**Carbon monoxide dehydrogenase homolog, medium chain (coxM1) in Cupriavidus necator**

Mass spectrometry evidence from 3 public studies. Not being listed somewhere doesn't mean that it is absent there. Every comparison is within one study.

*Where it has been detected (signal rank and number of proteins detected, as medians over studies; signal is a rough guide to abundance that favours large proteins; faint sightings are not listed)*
• cultured cells	#88 of 2000 (3 studies, 48 to 530)

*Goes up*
• Cupriavidus necator H16 strain 2071 autotrophic cultures; 5% CO2 vs 0.05% CO2: 4x (n=3)

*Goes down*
• Cupriavidus necator H16 cells from substrate-limited chemostats; dilution rate 0.25 per h vs 0.05 per h, both fructose-limited: 10x (n=4)
• Cupriavidus necator H16 cells from substrate-limited chemostats; dilution rate 0.25 per h vs 0.05 per h, both formate-limited: 3.5x (n=4)